**Metabolites identified in sediment from solid-state fermented cereal vinegar**

Sediment that settles out of a Chinese cereal vinegar made by solid-state fermentation was concentrated and extracted with 80% methanol, then analysed by liquid chromatography–tandem mass spectrometry in positive ion mode. Traditional solid-state vinegars are brewed from grain by mixed communities of yeasts, acetic acid bacteria and lactic acid bacteria, so the sediment holds residues of grain, microbial cells and their fermentation products.

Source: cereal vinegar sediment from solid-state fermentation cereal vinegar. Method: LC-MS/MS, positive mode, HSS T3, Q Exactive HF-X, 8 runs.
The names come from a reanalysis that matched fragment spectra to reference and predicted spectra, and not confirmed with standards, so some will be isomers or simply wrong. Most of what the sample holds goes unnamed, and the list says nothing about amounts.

- Arginine  found in 8 of 8 runs
- Glutamic acid  found in 8 of 8 runs
- Methionine  found in 8 of 8 runs
- N-Acetylhistidine  found in 8 of 8 runs
- Tyrosine  found in 7 of 8 runs
- Valylproline  found in 7 of 8 runs
- N-Acetylphenylalanine  found in 5 of 8 runs
- Tetrahydroharman-3-carboxylic acid  found in 5 of 8 runs
- Valylphenylalanine  found in 5 of 8 runs
- 4-Guanidinobutanoic acid  found in 4 of 8 runs
- Glycerophosphocholine  found in 4 of 8 runs
- cyclo(Tyr-Pro)  found in 3 of 8 runs
- Glycyl-phenylalanine  found in 3 of 8 runs
- N6-Succinyladenosine  found in 3 of 8 runs

Most of the identified compounds are free amino acids, N-acetylated amino acids and short peptides such as valylproline, valylphenylalanine and cyclo(Tyr-Pro), which fits the breakdown of grain and microbial protein during fermentation. Tetrahydroharman-3-carboxylic acid is a tetrahydro-β-carboline that forms in fermented foods when tryptophan condenses with acetaldehyde. These names come from spectral library matching, so individual identifications are tentative.